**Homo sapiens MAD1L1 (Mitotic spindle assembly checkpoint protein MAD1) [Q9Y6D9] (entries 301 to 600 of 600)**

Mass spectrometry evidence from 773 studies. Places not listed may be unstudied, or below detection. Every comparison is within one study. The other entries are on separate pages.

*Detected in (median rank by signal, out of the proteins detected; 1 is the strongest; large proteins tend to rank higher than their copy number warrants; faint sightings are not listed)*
- SK-MEL-147 cells: no. 3100 of 8000 (1 study)
- pleura: no. 2600 of 5500 (1 study)
- Huh1 cells: no. 2700 of 5900 (2 studies, 1700 to 3600)
- BT40 cells: no. 2400 of 4600 (1 study)
- LP-1 cells: no. 3200 of 8100 (1 study)
- gastric cancer cell lines: no. 3000 of 7500 (1 study)
- naive T cells: no. 2600 of 5400 (1 study)
- SK-N-BE(2) cells (Homo sapiens with Human alphaherpesvirus 3): no. 2600 of 5600 (1 study)
- SK-N-SH cells (Homo sapiens with Severe acute respiratory syndrome coronavirus 2): no. 2400 of 4600 (1 study)
- pancreatic cancer cell lines: no. 2100 of 3500 (1 study)
- SF188 cells: no. 1900 of 2800 (1 study)
- HepG2 cells: no. 2800 of 6200 (19 studies, middle half 2000 to 3100)
- pancreatic cancer cells: no. 2800 of 6300 (3 studies, 990 to 3800)
- OVCAR-3 cells: no. 3300 of 8700 (2 studies, 2100 to 4500)
- skin fibroblasts: no. 2300 of 4100 (3 studies, 2000 to 5500)
- trophoblast stem cells: no. 2600 of 5200 (2 studies, 2000 to 3100)
- SK-N-SH cells: no. 2000 of 3300 (1 study)
- HAP1 cells: no. 3000 of 7100 (10 studies, middle half 2400 to 3300)
- cortical organoids: no. 2500 of 4900 (3 studies, 2300 to 3000)
- A549 cells: no. 2900 of 6700 (22 studies, middle half 1700 to 3400)
- testis: no. 2700 of 5700 (1 study)
- pancreas: no. 2800 of 6200 (3 studies, 1400 to 3500)
- cultured breast cell line: no. 3000 of 6900 (1 study)
- induced hepatocytes: no. 2800 of 5900 (1 study)
- RPTEC/TERT1 cells: no. 2300 of 4000 (1 study)
- HPNE cells: no. 2500 of 4900 (1 study)
- kidney cortex: no. 2900 of 6200 (1 study)
- colon: no. 2700 of 5600 (2 studies, 2000 to 3400)
- A2780 cells: no. 3100 of 7300 (3 studies, 940 to 3300)
- pelvis bone marrow: no. 2700 of 5500 (1 study)
- HEK293T cells (Homo sapiens with Severe acute respiratory syndrome coronavirus 2): no. 2600 of 5200 (1 study)
- colorectal cancer organoids: no. 2900 of 6300 (2 studies, 1400 to 4500)
- lymphoblastoid cells: no. 2200 of 3600 (2 studies, 1900 to 2500)
- granulosa cells: no. 2500 of 4600 (3 studies, 2300 to 3600)
- T cells: no. 2500 of 4800 (4 studies, 1800 to 2800)
- dermal fibroblasts: no. 2800 of 5800 (6 studies, 2000 to 4000)
- Panc 10.05 cells: no. 2700 of 5500 (1 study)
- H1792 cells: no. 2000 of 2900 (1 study)
- regulatory T cells: no. 2100 of 3100 (1 study)
- telencephalic organoids: no. 2800 of 5900 (1 study)
- HT-29 cells: no. 3400 of 8300 (4 studies, 610 to 4300)
- hematopoietic stem cells: no. 2200 of 3500 (1 study)
- U-87 MG cells: no. 3300 of 7900 (2 studies, 3000 to 3600)
- HK-2 cells (Homo sapiens with Severe acute respiratory syndrome coronavirus 2): no. 2500 of 4300 (1 study)
- HPAF-II cells: no. 2600 of 4900 (1 study)
- HPAC cells: no. 2900 of 6100 (1 study)
- A549 cells (Homo sapiens with Influenza A virus): no. 3100 of 7100 (4 studies, 1200 to 4500)
- SK-N-SH cells (Homo sapiens with Japanese encephalitis virus): no. 2100 of 3200 (1 study)
- T-REx-293 cells: no. 3600 of 8900 (1 study)
- AC16 cells: no. 3000 of 6500 (2 studies, 2800 to 3300)
- glioblastoma cells: no. 3100 of 6800 (4 studies, 2100 to 4700)
- NT2-D1 cells: no. 2600 of 4800 (1 study)
- GP2d cells: no. 3000 of 6200 (1 study)
- PANC-1 cells: no. 3200 of 7200 (4 studies, 2100 to 3900)
- SiHa cells (Homo sapiens with Human papillomavirus type 16): no. 2400 of 3900 (1 study)
- tonsil: no. 2700 of 5000 (1 study)
- dermal microvascular endothelial cells: no. 3100 of 6700 (2 studies, 1900 to 4300)
- SW48 cells: no. 2200 of 3400 (1 study)
- cholangiocytes: no. 3300 of 7500 (1 study)
- vertebra: no. 2900 of 5700 (1 study)
- cerebral organoids: no. 3200 of 6800 (5 studies, 2100 to 3600)
- KARPAS-45 cells: no. 2200 of 3400 (1 study)
- kidney tubules: no. 2700 of 5000 (1 study)
- KM12C cells: no. 3200 of 6800 (1 study)
- lung tumor: no. 3100 of 6600 (3 studies, 2200 to 4600)
- Caco-2 cells (Homo sapiens with Severe acute respiratory syndrome coronavirus 2): no. 2800 of 5200 (3 studies, 2400 to 2900)
- SUP-T1 cells: no. 2100 of 3100 (1 study)
- Merkel cell carcinoma xenograft tumor (Homo sapiens with Mus musculus): no. 4000 of 11000 (1 study)
- T24 cells: no. 2900 of 5700 (3 studies, 2100 to 3600)
- induced regulatory T cells: no. 2300 of 3500 (1 study)
- DLD-1 cells: no. 2900 of 5600 (6 studies, 1500 to 4500)
- hepatic stellate cells: no. 3100 of 6400 (1 study)
- keratinocytes: no. 2500 of 4300 (3 studies, 2200 to 2800)
- DU145 cells: no. 3100 of 6200 (2 studies, 2900 to 3300)
- brain microvascular endothelial cells: no. 2800 of 5100 (4 studies, 2400 to 3000)
- Flp-In 293 cells: no. 3400 of 7700 (1 study)
- LOUCY cells: no. 2400 of 3600 (1 study)
- SK-N-SH cells (Homo sapiens with West Nile virus): no. 2200 of 3200 (1 study)
- IMR-90 cells: no. 3400 of 7500 (1 study)
- HFF-1 cells (Homo sapiens with Human betaherpesvirus 5): no. 2800 of 5100 (1 study)
- OPM-2 cells: no. 3500 of 8100 (1 study)
- SK-OV-3 cells: no. 2500 of 3900 (1 study)
- AMO-1 cells: no. 2500 of 3900 (2 studies, 1800 to 3100)
- HepAD38 cells: no. 2600 of 4400 (1 study)
- low-grade serous ovarian cancer cells: no. 2300 of 3400 (1 study)
- prefrontal cortex: no. 3600 of 8500 (1 study)
- SK-MEL-2 cells: no. 3200 of 6600 (1 study)
- LGG275 astrocytoma cells: no. 2900 of 5300 (1 study)
- MUTZ-3 cells: no. 2600 of 4200 (1 study)
- CD8+ CAR-T cells: no. 3200 of 6400 (1 study)
- HFFF-TERT fibroblasts (Homo sapiens with human cytomegalovirus): no. 3000 of 5800 (1 study)
- SK-MEL-239 cells: no. 2700 of 4700 (1 study)
- placenta barrier model: no. 3400 of 7000 (1 study)
- imBMEP-A cells: no. 2400 of 3500 (1 study)
- exocrine pancreas: no. 3300 of 6700 (1 study)
- U251 cells: no. 3000 of 5400 (3 studies, 2100 to 3400)
- CD34+ bone marrow cells: no. 2600 of 4100 (1 study)
- pancreatic tumor: no. 3700 of 8200 (2 studies, 3400 to 3900)
- HUVEC-CS cells: no. 3100 of 5900 (1 study)
- pluripotent stem cells: no. 3000 of 5600 (1 study)
- KM12SM cells: no. 3300 of 6700 (1 study)
- monocytes: no. 2500 of 3900 (1 study)
- UM-UC-3 cells: no. 2900 of 5200 (1 study)
- articular chondrocytes: no. 3500 of 7200 (1 study)
- neutrophils: no. 2600 of 3900 (2 studies, 1700 to 3400)
- pluripotent stem cell-derived neurons: no. 2600 of 4100 (1 study)
- PC-3 cells: no. 3400 of 6900 (7 studies, 1400 to 4600)
- EA.hy926 cells: no. 3600 of 7900 (2 studies, 3300 to 4000)
- N/TERT keratinocytes: no. 2800 of 4700 (1 study)
- esophagus: no. 3200 of 5900 (2 studies, 3100 to 3300)
- pancreatic stellate cells: no. 2700 of 4200 (1 study)
- brain endothelial cells: no. 3800 of 8500 (1 study)
- ovarian tumor: no. 3500 of 7300 (3 studies, 2600 to 4000)
- tumor pericytes: no. 3100 of 5600 (1 study)
- HEK293A cells: no. 2700 of 4400 (1 study)
- MEG-01 cells: no. 3500 of 7300 (2 studies, 3100 to 3900)
- right atrium: no. 3000 of 5200 (1 study)
- RH36 cells: no. 2700 of 4300 (1 study)
- pelvis: no. 3100 of 5400 (1 study)
- LUHMES cells: no. 2900 of 4700 (2 studies, 2500 to 3200)
- bronchial epithelial cells: no. 2800 of 4600 (2 studies, 1900 to 3700)
- cancer-associated fibroblasts: no. 3400 of 6700 (2 studies, 2400 to 4500)
- cardiac organoids: no. 3000 of 5100 (2 studies, 1800 to 4200)
- pancreatic islets: no. 3200 of 5800 (2 studies, 2800 to 3600)
- VCaP cells: no. 3600 of 7100 (1 study)
- monocyte-derived macrophages: no. 3200 of 5800 (3 studies, 2200 to 3900)
- iPSC-derived endothelial cells: no. 3500 of 6700 (1 study)
- MNT-1 cells: no. 3200 of 5800 (2 studies, 2000 to 4500)
- OV231 cells: no. 3600 of 7200 (1 study)
- LPS141 cells: no. 3500 of 6600 (1 study)
- peripheral blood leukocytes: no. 2700 of 4100 (1 study)
- HBEC3-KT cells: no. 2900 of 4600 (1 study)
- liver: no. 3600 of 7000 (2 studies, 3000 to 4100)
- enteroids: no. 3400 of 6300 (1 study)
- SK-N-BE(2)-C cells: no. 2900 of 4700 (1 study)
- nasal epithelium ALI culture: no. 2800 of 4300 (1 study)
- kidney endothelial cells: no. 4000 of 8500 (1 study)
- dentate gyrus: no. 3000 of 4900 (1 study)
- aortic endothelial cells: no. 4000 of 8600 (1 study)
- pancreatic stroma: no. 3200 of 5300 (1 study)
- skull: no. 3100 of 5100 (1 study)
- neuroblastoma cells: no. 2700 of 3800 (1 study)
- LS174T cells: no. 3300 of 6000 (1 study)
- NCI-H2030 cells: no. 3400 of 6200 (1 study)
- OVCAR-8 cells: no. 3400 of 6000 (1 study)
- blood neutrophils: no. 3100 of 5000 (1 study)
- brain: no. 3500 of 6300 (1 study)
- vertebra bone marrow: no. 3200 of 5400 (1 study)
- HEL cells: no. 3200 of 5500 (1 study)
- lung endothelial cells: no. 4000 of 8500 (1 study)
- HUVEC: no. 3800 of 7500 (4 studies, 2600 to 4000)
- nasal epithelium ALI culture (Homo sapiens with Severe acute respiratory syndrome coronavirus 2): no. 2900 of 4300 (1 study)
- iPS cells: no. 2900 of 4300 (3 studies, 2200 to 3800)
- NCI-H660 cells: no. 4300 of 9500 (1 study)
- MFM223 and MDA-MB-231 cells: no. 3700 of 6900 (1 study)
- HCCLM3 cells: no. 3400 of 5800 (1 study)
- dermal lymphatic endothelial cells: no. 3000 of 4600 (1 study)
- intestinal organoid monolayers (Homo sapiens with microbial community): no. 3500 of 6300 (1 study)
- HFF-1 cells: no. 3800 of 7200 (2 studies, 2700 to 4900)
- transplanted colon organoids: no. 3100 of 4700 (1 study)
- iPSC-derived neurons: no. 3700 of 6900 (5 studies, 2500 to 4700)
- THP-1 macrophages (Homo sapiens with Vaccinia virus): no. 3800 of 7200 (1 study)
- liver endothelial cells: no. 4200 of 8400 (1 study)
- adrenal gland: no. 3800 of 6900 (2 studies, 3300 to 4200)
- SCaBER cells: no. 3300 of 5400 (1 study)
- THP-1 macrophages: no. 3400 of 5500 (4 studies, 300 to 3900)
- SKOV3-IP1 cells: no. 3600 of 6300 (1 study)
- blood outgrowth endothelial cells: no. 4200 of 8300 (1 study)
- A549-ACE2 cells (Homo sapiens with Severe acute respiratory syndrome-related coronavirus): no. 3200 of 4800 (1 study)
- MOLT-4 cells: no. 3400 of 5600 (2 studies, 2700 to 4200)
- breast: no. 3700 of 6600 (2 studies, 3400 to 4000)
- iPSC-derived microglia: no. 3800 of 6700 (2 studies, 3600 to 4000)
- MelJuSo cells: no. 3800 of 6700 (1 study)
- CD4+ CAR-T cells: no. 3300 of 5100 (1 study)
- lung microvascular endothelial cells: no. 3100 of 4600 (1 study)
- cardiac endothelial cells: no. 4300 of 8400 (1 study)
- HEK293 Flp-In cells: no. 4300 of 8400 (1 study)
- hepatocytes: no. 3400 of 5200 (1 study)
- iPSC-derived astrocytes: no. 3900 of 6900 (3 studies, 3200 to 4400)
- low-grade serous ovarian carcinoma cell lines: no. 3500 of 5500 (1 study)
- HMy2.C1R cells: no. 4100 of 7700 (1 study)
- skeletal muscle: no. 3400 of 5100 (1 study)
- CD4+ T cells: no. 4200 of 7700 (2 studies, 3700 to 4700)
- soleus muscle: no. 3600 of 5800 (1 study)
- A549 cells (Homo sapiens with Influenza B virus): no. 3500 of 5300 (1 study)
- brain organoids (Homo sapiens with Oropouche virus): no. 3500 of 5200 (1 study)
- MDA-MB-231-LM2 cells: no. 3600 of 5600 (1 study)
- colorectal tumor: no. 4400 of 8000 (2 studies, 4000 to 4800)
- cultured adipocytes: no. 3800 of 6000 (1 study)
- organotypic epidermis: no. 4100 of 6700 (1 study)
- bone marrow mesenchymal stromal cells: no. 3800 of 5800 (1 study)
- bronchial epithelial cells (Homo sapiens with Severe acute respiratory syndrome coronavirus 2): no. 3700 of 5400 (1 study)
- RCC4 cells: no. 4000 of 6300 (1 study)
- OE33 cells: no. 3800 of 5500 (1 study)
- bronchial epithelial cells (Homo sapiens with Severe acute respiratory syndrome-related coronavirus): no. 3800 of 5400 (1 study)
- skin organoid epidermis: no. 4500 of 7100 (1 study)
- kidney: no. 4300 of 6400 (1 study)
- liver metastasis: no. 4500 of 7000 (1 study)
- choroid plexus organoids: no. 4400 of 6300 (1 study)
- microglia: no. 4900 of 7200 (1 study)

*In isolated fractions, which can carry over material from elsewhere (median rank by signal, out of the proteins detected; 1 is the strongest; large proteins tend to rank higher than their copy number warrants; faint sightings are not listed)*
- HEK293F cells, nucleus: no. 400 of 5100 (1 study)
- fibroblasts, nucleus: no. 700 of 6600 (1 study)
- fibroblasts, nucleus (Homo sapiens with Murine respirovirus): no. 710 of 6600 (1 study)
- HCT116 cells, nucleus: no. 470 of 2300 (1 study)
- HAP1 cells, nucleus: no. 560 of 2400 (1 study)
- HEK293 cells, chromatin: no. 800 of 4500 (1 study)
- Huh7 cells, nucleus: no. 860 of 4200 (1 study)
- U2OS cells, nucleus: no. 740 of 3100 (1 study)
- K562 cells, NP-40-soluble fraction: no. 1000 of 5400 (1 study)
- foreskin fibroblasts, nucleus: no. 1000 of 4500 (1 study)
- BEAS-2B cells, nucleus: no. 990 of 3600 (1 study)
- naive pluripotent stem cells, chromatin: no. 1200 of 5600 (1 study)
- HEK293T cells, microsomes: no. 1300 of 5600 (1 study)
- engineered vascular tissue, ECM-enriched extract (guanidine): no. 1800 of 7800 (1 study)

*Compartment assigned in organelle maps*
- nucleus: NCI-H1568 cells, NCI-H1975 cells, NCI-H2009 cells, NCI-H727 cells, U2OS cells

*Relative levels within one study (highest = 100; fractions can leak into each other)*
- Kupffer cells 100, liver sinusoidal endothelial cells 62, hepatic stellate cells 39, hepatocytes 17
- white adipose tissue 100, stromal vascular fraction 71, adipocytes 24
- Hep3B cells 100, PH5CH hepatocytes 98, HepG2 cells 93, HuH-6 cells 81, down to PLC/PRF/5 cells 32
- MIA PaCa-2 cells 100, SW1990 cells 84, PANC-1 cells 73, AsPC-1 cells 72, down to HPAC cells 44
- PH5CM-LTb1 cells 100, Hep3B cells 94, PH5CH-LTm cells 93, PH5CH cells 92, down to PLC/PRF/5 cells 30
- fractions of neural stem cells: nucleus 100, whole 52, cytosol 44
- fractions of HEK293T cells: whole 100, microsomes 72, REEP5-positive ER membrane vesicles 53

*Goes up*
- primary human brain astrocytes cultured from healthy cortical tissue | HIV-1 and SARS-CoV-2 co-infection vs mock | 1.4x (n=3)
- human BT-549 breast cancer cells vs human MCF-10A breast epithelial cells | BT-549 triple-negative breast cancer cells vs non-tumorigenic MCF-10A cells | 2.7x (n=9)
- urea-soluble insoluble fraction of human HEK293 cells transfected with huntingtin exon 1 constructs | Httex1 72Q vs Httex1 16Q | 4.9x (n=3)
- AIFM1 complex size-exclusion fractions (100-200 kDa) of lysates from human HEK293T cells | AIFM1 knockout vs wild type | quantified only in AIFM1 KO (n=4)
- human Huh7 hepatoma cells | MERS-CoV infection (24 h) vs mock | 1.4x (n=3)
- human imBMEP-A immortalized bone marrow erythroid progenitor cells | day 7 vs day 0 of differentiation | 2.4x (n=8)
- human NGN3-inducible iPSC-derived neurons (NGN3m line) differentiated in culture | day 5 vs day 3 of doxycycline-induced NGN3 differentiation | 1.5x (n=3)
- human Ff-I01 iPSCs differentiated into hepatocyte-like cells in 2D culture | day 7 of differentiation vs day 0 iPSCs | 1.4x (n=3)
- liver tissue from patients with hepatocellular carcinoma | hepatocellular carcinoma tumor vs adjacent non-tumor tissue | 2.1x (n=124)
- human MDA-MB-231 breast cancer cells vs human MCF-10A breast epithelial cells | MDA-MB-231 triple-negative breast cancer cells vs non-tumorigenic MCF-10A cells | 2.5x (n=9)

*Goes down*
- human 1BR3-hTERT immortalized fibroblasts | 6 Gy irradiation (48 h) vs untreated, in PBRM1 knockout cells | 1.5x (n=2)
- human 22Rv1 prostate cancer cells | PeS-9 (4 µM, 48 h) vs DMSO vehicle | 1.7x (n=3)
- human ASC/TERT1 adipose-derived mesenchymal stem cells carrying an empty vector | osteogenic induction for 14 days vs growth medium (day 0), mock control cells | 1.6x (n=3)
- 10-week cortical organoids differentiated from human induced pluripotent stem cells vs human induced pluripotent stem cells (UCLiOO017-A-1 line) | cortical organoids (IDMA medium) vs undifferentiated iPSCs | 1.6x (n=3)
- normal human dermal fibroblasts cultured in vitro | conversion into adipocyte-like cells vs non-converted fibroblasts | 5.9x (n=6)
- human HEK293T cells | CerS6-Flag transfection vs empty vector | 2.6x (n=4)
- human HEK293T cells | CerS6-Flag lacking DxRSDxE motif (Δ338-344) transfection vs empty vector | 2.1x (n=4)
- 3D spheroids of primary human hepatocytes | serum-free substitute vs fetal bovine serum at seeding, 2 weeks culture | quantified only in FBS week 2 (n=4)
- 3D spheroids of primary human hepatocytes | serum-free substitute vs fetal bovine serum at seeding, 3 weeks culture | quantified only in FBS week 3 (n=4)
- human HMC3 microglial cells | narciclasine (24 h) vs DMSO | 1.7x (n=3)
- human HMC3 microglial cells | Torin2 (24 h) vs DMSO | 1.7x (n=3)
- human HT-1080 cells | PSTK knockout vs wild type, both treated with BSO | 2.3x (n=5)
- human hTERT RPE-1 retinal pigment epithelial cells | ionizing radiation-induced senescence vs proliferating cells | 2.1x (n=4)
- proliferative early-passage human IMR90 lung fibroblasts | Inflachromene (5 days) vs untreated | 1.5x (n=3)
- human iPSC-derived cardiomyocytes | day 60 vs day 5 of maturation, wild type | 2.4x (n=3)
- human iPSC-derived cardiomyocytes | day 60 vs day 5 of maturation, cTnC D65A mutant | 4.3x (n=3)
- human KOLF2.1J iPSCs differentiated into neurons in culture | day 10 of neuronal differentiation vs undifferentiated iPSCs | 1.5x (n=5)
- human KOLF2.1J iPSCs differentiated into neurons in culture | day 14 of neuronal differentiation vs undifferentiated iPSCs | 1.8x (n=5)
- human KOLF2.1J iPSCs differentiated into neurons in culture | day 21 of neuronal differentiation vs undifferentiated iPSCs | 2x (n=5)
- human KOLF2.1J iPSCs differentiated into neurons in culture | day 28 of neuronal differentiation vs undifferentiated iPSCs | 2.6x (n=5)
- human Ff-I01 iPSCs differentiated into hepatocyte-like cells in 2D culture | day 21 of differentiation vs day 0 iPSCs | 1.7x (n=3)
- NP-40-soluble proteins of human K562 cells | heat shock (0 h recovery) vs mock shock | 1.7x (n=3)
- NP-40-soluble proteins of human K562 cells | heat shock (1 h recovery) vs mock shock | 1.5x (n=3)
- NP-40-soluble proteins of human K562 cells | heat shock (2 h recovery) vs mock shock | 1.3x (n=3)
- NP-40-soluble proteins of human K562 cells | heat shock (3 h recovery) vs mock shock | 1.4x (n=3)
- human MDA-MB-231 breast cancer cells | palbociclib (7 days) vs DMSO, in serum-containing medium | 1.7x (n=2)
- human MDA-MB-231 breast cancer cells | palbociclib (7 days) vs DMSO, serum-free medium for the last 24 h | 1.5x (n=3)
- primary human myotubes differentiated in culture from skeletal muscle myoblasts in serum-free medium | day 10 vs day 1 of differentiation, without IGF1 | 2.9x (n=4)
- human PaTu-8902 pancreatic cancer cells | 5 uM brequinar (7 days) vs DMSO | 1.5x (n=3)
- human ReNcell neural stem cells differentiated into neurons | day 18 vs day 0 of neuronal induction, 2D culture | 1.6x (n=2)
- human RPE1 cells arrested in G1 with palbociclib | palbociclib 6 days vs 2 days | 1.3x (n=3)
- human RPE1 cells arrested in G1 with palbociclib | palbociclib alone (enlarged) vs palbociclib plus Torin1 for 6 days | 1.3x (n=3)
- chromatin fraction of human U2OS cells | H2O2 (20 min) vs untreated | 1.7x (n=4)
- chromatin fraction of human U2OS cells | H2O2 (60 min) vs untreated | 1.9x (n=4)

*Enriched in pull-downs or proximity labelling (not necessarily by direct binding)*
- RIME pull-downs from human 42D enzalutamide-resistant prostate cancer cells | ARNTL pull-down vs IgG, enzalutamide-resistant 42D cells | 3.5x (n=4)
- immunoprecipitates from human A375 melanoma cells | CD58 IP vs IgG control IP | quantified only in CD58 IP (n=3)
- engineered vascular tissues (fibrin-based 3D hydrogels) from primary human aortic smooth muscle cells, deglycosylated | guanidine-extracted ECM-enriched fraction vs tissue lysis buffer soluble fraction | 6.8x (n=7)
- chromatin immunoprecipitates from doxycycline-induced human H9-TCF7L1 embryonic stem cells | anti-FLAG (FLAG-TCF7L1) pull-down vs IgG control | quantified only in FLAG-TCF7L1 (n=3)
- anti-FLAG pull-downs from human Flp-In T-REx HEK293 cells inducibly expressing V5-FLAG-tagged GCase or empty vector | L444P GCase pull-down vs empty vector control | 3.7x (n=2)
- anti-FLAG pull-downs from human HEK293 cells stably expressing FLAG-HA-EPOP vs anti-FLAG pull-downs from human HEK293 cells stably expressing FLAG-HA-GFP | EPOP L40A pull-down vs GFP alone | 2.4x (n=4)
- anti-FLAG pull-downs from human HEK293 cells stably expressing FLAG-HA-EPOP vs anti-FLAG pull-downs from human HEK293 cells stably expressing FLAG-HA-GFP | EPOP C-terminal mutant pull-down vs GFP alone | 3.5x (n=4)
- pull-downs from the nuclear fraction of DSP-crosslinked human HEK293-F cells | anti-CCT3 IP vs mock IgG IP, nuclear fraction | quantified only in nucleus CCT3 (n=4)
- streptavidin pull-downs from human 293T cells expressing TurboID | TurboID-FOXL1 pull-down vs TurboID alone | 6.6x (n=3)
- streptavidin pull-downs of biotinylated proteins from live human HEK293T cells expressing APEX2 constructs | APEX2-lamin A fusion vs free APEX2 | 14x (n=4)
- RIME pull-downs from human LNCaP prostate cancer cells | ARNTL pull-down vs IgG, cells in FBS | 2.4x (n=4)
- RIME pull-downs from human LNCaP prostate cancer cells | ARNTL pull-down vs IgG, cells treated with enzalutamide for 48 h | 2.1x (n=4)
- immunoprecipitates from a human patient-derived melanoma cell line | CD58 IP vs IgG control IP | quantified only in CD58 IP (n=3)
- anti-EVI1 immunoprecipitates from nuclear lysates of human MUTZ3 cells vs IgG control immunoprecipitates from nuclear lysates of human MUTZ3 cells | EVI1 IP vs IgG IP, in 4x PLASS control cells | quantified only in EVI1 IP PLASS (n=3)
- streptavidin pull-downs from human U2OS Flp-In T-REx cells expressing TurboID fusions, induced with tetracycline for 24 h | TurboID-Δ133p53β pull-down vs TurboID alone | quantified only in Δ133p53β (n=3)
- streptavidin pull-downs from human U2OS Flp-In T-REx cells expressing TurboID fusions, induced with tetracycline for 24 h | TurboID-Δ40p53α pull-down vs TurboID alone | quantified only in Δ40p53α (n=3)

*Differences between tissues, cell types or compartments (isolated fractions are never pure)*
- Homo sapiens | primary adipocytes vs stromal vascular fraction | 3x lower (n=7)
- Homo sapiens CD4+ T cells | nucleus vs cytosol, resting cells | 5.8x higher (n=3)
- Homo sapiens cultured cells | nucleus vs cytoplasm in mock-infected cells | 31x higher (n=4)
- laser-capture microdissected formalin-fixed lung tissue from humans | epithelium overlying fibroblastic foci vs IPF alveoli | quantified only in IPF epithelium over foci (n=11)
- Homo sapiens foreskin fibroblasts | nuclear vs cytoplasmic fraction, mock-infected | 14x higher (n=3)
- Homo sapiens HEK293F cells | nuclear fraction vs cytoplasmic fraction | 11x higher (n=4)
- human HEK293T cells expressing cleavable epitope-tagged REEP5 | microsomes vs cell lysate | 1.4x lower (n=3)
- human HEK293T cells expressing cleavable epitope-tagged SEC61b | microsomes vs cell lysate | 1.5x lower (n=3)
- Homo sapiens | HLE cells vs PH5CH hepatocytes | 1.8x lower (n=3)
- Homo sapiens | HUVECs vs iPSCs | 2.6x lower (n=3)
- Homo sapiens iPSC-derived cortical neurons | neurites vs somata, wild-type ZNF804A | 2.8x lower (n=5)
- Homo sapiens | liver sinusoidal endothelial cells vs hepatocytes | 3.5x higher (n=3)
- human neural stem cells | nucleus vs whole cell input | 1.9x higher (n=4)
- human neural stem cells | nucleus vs cytosol | 2.2x higher (n=4)
- Homo sapiens | hSYN1::dTomato+ neurons vs SOX2::EGFP+ progenitors at day 40 | 1.4x higher (n=3)
- Homo sapiens | RKO cells vs iPSCs | 1.5x lower (n=3)

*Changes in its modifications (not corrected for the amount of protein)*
- S428 phosphorylation (Q9Y6D9): human RPE-1 retinal pigment epithelial cells | DYRK1A(WT)-SFB overexpression vs parental | 1.4x lower (n=4)
- S669 phosphorylation (Q9Y6D9): human PANC-1 pancreatic carcinoma cells | vvDD-IL2 vaccinia virus infection vs mock | 1.4x lower (n=4)